# Large ribosomal subunit protein uL4 C-terminal domain-containing protein (LOC100786828) in Glycine max

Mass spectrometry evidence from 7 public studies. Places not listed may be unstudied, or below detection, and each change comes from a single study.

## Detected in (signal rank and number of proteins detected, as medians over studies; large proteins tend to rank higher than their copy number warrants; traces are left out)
* alternative protein food | #89 of 4300 (1 study)
* seed | #200 of 3500 (1 study)
* radicle | #200 of 3100 (1 study)
* root | #340 of 5500 (1 study)
* leaf | #430 of 1900 (3 studies, 140 to 1000)
* leaf (Glycine max with Tetranychus urticae) | #320 of 840 (1 study)